Sall4 (Sal-like protein 4), Mus musculus

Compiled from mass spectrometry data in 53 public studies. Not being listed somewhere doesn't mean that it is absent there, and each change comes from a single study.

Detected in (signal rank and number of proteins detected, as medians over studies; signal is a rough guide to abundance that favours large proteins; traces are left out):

• embryo: rank 340 of 5400 (2 studies, 230 to 450)
• retinal progenitor cells: rank 650 of 4700 (1 study)
• posterior presomitic mesoderm: rank 810 of 7400 (1 study)
• gastruloids: rank 700 of 5000 (1 study)
• CGR8 cells: rank 820 of 6000 (1 study)
• anterior presomitic mesoderm: rank 940 of 7500 (1 study)
• spermatogonia: rank 850 of 5900 (2 studies, 770 to 940)
• somites: rank 1000 of 7500 (1 study)
• embryonic stem cells: rank 960 of 4900 (26 studies, middle half 520 to 1200)
• blastocyst: rank 950 of 4300 (4 studies, 530 to 1100)
• head: rank 1300 of 5800 (1 study)
• pluripotent stem cells: rank 1400 of 7000 (1 study)
• neural stem cells: rank 1000 of 3100 (1 study)
• MII oocytes: rank 1500 of 5200 (3 studies, 1200 to 1700)
• mini-oocytes: rank 2000 of 6000 (1 study)
• full-grown oocytes: rank 1600 of 3800 (2 studies, 1600 to 1700)
• late 1-cell embryo: rank 2000 of 5200 (2 studies, 1700 to 2200)
• 1-cell embryo: rank 1500 of 2500 (1 study)
• testis: rank 3000 of 9600 (2 studies, 930 to 5200)
• oocytes: rank 1700 of 2600 (2 studies, 1000 to 2300)
• NIH-3T3 cells: rank 2900 of 6800 (1 study)
• spermatocytes: rank 3800 of 7000 (1 study)

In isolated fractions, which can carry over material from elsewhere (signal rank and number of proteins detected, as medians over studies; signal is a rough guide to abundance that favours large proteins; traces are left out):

• embryonic stem cells, nuclear extract: rank 70 of 3200 (2 studies, 67 to 74)
• embryonic stem cells, mitotic chromosomes: rank 110 of 3100 (1 study)
• embryonic stem cells, chromatin: rank 180 of 3400 (6 studies, 44 to 270)
• pluripotent stem cells, chromatin: rank 230 of 5600 (1 study)
• embryonic stem cells, nucleus: rank 220 of 4200 (3 studies, 93 to 370)
• early differentiated embryonic stem cells, chromatin: rank 290 of 4200 (1 study)
• epiblast stem cells, chromatin: rank 300 of 4000 (1 study)
• Engelbreth-Holm-Swarm sarcoma, extracellular matrix: rank 350 of 1600 (1 study)
• stem cells, chromatin: rank 980 of 4300 (1 study)

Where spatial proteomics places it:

• nuclear chromatin: E14TG2a cells
• chromatin: E14TG2a cells

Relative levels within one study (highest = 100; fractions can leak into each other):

• MII oocytes 100, late 1-cell embryo 67, late 2-cell embryo 13
• blastocyst 100, MII oocytes 70, morula 58, late 1-cell embryo 42, down to late 2-cell embryo 9

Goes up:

• mouse oocytes and preimplantation embryos; 8-cell embryo vs 4-cell embryo: 2.6-fold (n=3)
• blastocysts from C57BL/6J female x PWK/PhJ male mice, cultured in vitro from 8-cell embryos vs full-grown oocytes of C57BL/6J female mice; blastocyst vs full-grown oocyte: 8.1-fold (n=2)
• cultured early preimplantation embryos of mice; MG132 (9 h) vs untreated (9 h): 1.8-fold (n=2)
• mouse E14Tg2a embryonic stem cells; serum/LIF steady state vs 2iL ground state: 1.7-fold (n=3)
• mouse E14Tg2a embryonic stem cells; 2iL to serum/LIF for 1 day vs 2iL: 2-fold (n=3)
• mouse E14Tg2a embryonic stem cells; 2iL to serum/LIF for 3 days vs 2iL: 1.7-fold (n=3)
• mouse E14Tg2a embryonic stem cells; 2iL to serum/LIF for 7 days vs 2iL: 1.6-fold (n=3)
• mouse oocytes and preimplantation embryos; morula vs 8-cell embryo: 1.6-fold (n=3)
• oocytes isolated from mouse ovaries; postnatal day 5 vs day 2: 6.4-fold (n=6)
• sorted male germ cells from mouse testis; early pachytene vs zygotene spermatocytes: 2.1-fold (n=3)

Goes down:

• single pre-implantation mouse embryos; FOXO inhibitor vs none, both under mTOR inhibitor for 2 days: 1.5-fold (n=5)
• single pre-implantation mouse embryos; FOXO inhibitor vs none, both under mTOR inhibitor for 5 days: 1.8-fold (n=4)
• single pre-implantation mouse embryos; FOXO inhibitor vs none, both with L-carnitine under mTOR inhibitor for 5 days: 1.8-fold (n=5)
• cultured early preimplantation embryos of mice; untreated culture for 12 h vs 0 h: 2.5-fold (n=2)
• mouse oocytes and preimplantation embryos; late 1-cell embryo vs MII oocyte: 1.6-fold (n=3)
• late 2-cell embryos of B6D2F1 mice vs late 1-cell embryos of B6D2F1 mice; late 2-cell embryos vs late 1-cell embryos: 5-fold (n=2)
• mouse oocytes and preimplantation embryos; late 2-cell embryo vs late 1-cell embryo: 4.8-fold (n=3)
• oocytes isolated from mouse ovaries; postnatal day 15 vs day 10: 2.7-fold (n=6)
• sorted male germ cells from mouse testis; zygotene vs leptotene spermatocytes: 3.3-fold (n=3)

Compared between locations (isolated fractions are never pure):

• fractions of E14 mouse embryonic stem cells; nuclear extract vs cytosolic fraction: 120-fold higher (n=2)

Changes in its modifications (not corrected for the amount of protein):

• S102 phosphorylation (Q8BX22): mouse embryonic stem cells grown in SILAC medium; etoposide (0.5 µM, 4 h) vs untreated: 3.6-fold higher (n=2)
• S773 phosphorylation (Q8BX22): mouse embryonic stem cells grown in SILAC medium; cisplatin (5 µM, 4 h) vs untreated: 1.7-fold lower (n=6)
• S773 phosphorylation (Q8BX22): mouse embryonic stem cells grown in SILAC medium; etoposide (0.5 µM, 4 h) vs untreated: 2.9-fold lower (n=2)
• S802 phosphorylation (Q8BX22): mouse embryonic stem cells grown in SILAC medium; etoposide (0.5 µM, 4 h) vs untreated: 1.5-fold higher (n=2)
• S802 phosphorylation (Q8BX22): Erk1-knockout, Erk2-null mouse embryonic stem cells expressing analogue-sensitive Erk2 Q103A and inducible cRAF-ErT2; 4OHT induction of cRAF-ErT2 (2 h) vs non-induced, both with DMSO: 1.5-fold lower (n=3)
• Y794 and/or S806 phosphorylation (Q8BX22): Erk1-knockout, Erk2-null mouse embryonic stem cells expressing analogue-sensitive Erk2 Q103A and inducible cRAF-ErT2; 4OHT induction of cRAF-ErT2 (2 h) vs non-induced, both with DMSO: 1.4-fold lower (n=3)
• Y794 and/or S806 phosphorylation (Q8BX22): Erk1-knockout, Erk2-null mouse embryonic stem cells expressing analogue-sensitive Erk2 Q103A and inducible cRAF-ErT2; 1-NM-PP1 vs DMSO pretreatment, both with 4OHT induction: 1.4-fold higher (n=3)